Dental plaque metabolites in caries-free adults after 12 weeks of arginine or fluoride toothpaste

Caries-free adults brushed for 12 weeks with either a fluoride-free 1.5% arginine toothpaste or a 1100 ppm sodium fluoride toothpaste, and their supragingival plaque was compared with samples taken before the study. Users of both toothpastes are combined here. Arginine is metabolised by some plaque bacteria to ammonia, raising plaque pH, while fluoride promotes enamel remineralisation and inhibits bacterial acid production.

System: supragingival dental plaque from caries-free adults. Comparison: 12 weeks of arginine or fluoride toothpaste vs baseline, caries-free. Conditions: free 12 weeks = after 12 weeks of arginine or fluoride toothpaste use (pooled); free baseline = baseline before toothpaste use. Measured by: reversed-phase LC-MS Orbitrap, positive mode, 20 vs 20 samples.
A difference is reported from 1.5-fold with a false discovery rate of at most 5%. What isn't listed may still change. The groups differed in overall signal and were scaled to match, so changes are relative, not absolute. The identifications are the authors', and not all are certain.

Of 100 compounds tested, 1 was higher and 1 lower in “free 12 weeks” than in “free baseline”.

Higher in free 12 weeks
Propionylcarnitine: 3.3-fold, 16/20 agree, q=0.03

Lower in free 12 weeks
Cytidine: 1.8-fold, 18/20 agree, q=0.03

Propionylcarnitine, a short-chain acylcarnitine, rises while cytidine falls. Since the two toothpastes are pooled and there was no group without a study toothpaste, the shifts may reflect either product or simply the passage of time.